## Effect of Langat virus infection on proteins co-purifying with GFP-tagged NUP153 in human HEK293T cells

HEK293T cells expressing eGFP-tagged NUP153, a nuclear pore basket protein with an RNA-binding domain, were mock-infected or infected with Langat virus (LGTV). LGTV is an attenuated tick-borne orthoflavivirus related to tick-borne encephalitis virus. NUP153-associated proteins were captured with GFP-binding nanobody beads and identified by label-free mass spectrometry to see how infection alters the host proteins that co-purify with it.

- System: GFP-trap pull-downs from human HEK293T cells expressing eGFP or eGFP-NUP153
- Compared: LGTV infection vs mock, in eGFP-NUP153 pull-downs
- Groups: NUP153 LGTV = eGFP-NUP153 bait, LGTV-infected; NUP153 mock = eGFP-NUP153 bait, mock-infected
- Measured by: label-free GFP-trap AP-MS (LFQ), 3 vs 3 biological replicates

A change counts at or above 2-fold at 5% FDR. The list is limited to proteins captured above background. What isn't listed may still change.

Of 241 proteins compared, 2 were higher and 4 lower in “NUP153 LGTV” than in “NUP153 mock”.

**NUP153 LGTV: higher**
symbol,fold_change,same_direction_in
HSPA5,2.3x,3/3
RPS12,2x,3/3

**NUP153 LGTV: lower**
gene_name,fold_change,same_direction_in
SUB1,2.6x,2/2
CLTA,2.5x,2/2
SRSF2/SRSF8,2.1x,3/3
HMGA1,2x,2/2

BiP (HSPA5), an ER chaperone induced by the unfolded protein response, is higher in the infected captures, while several nuclear RNA- and chromatin-associated proteins (SUB1, SRSF2, HMGA1) and clathrin light chain A are lower. Differences in a pull-down can reflect changes in the cellular abundance of a protein as well as in its binding to the bait.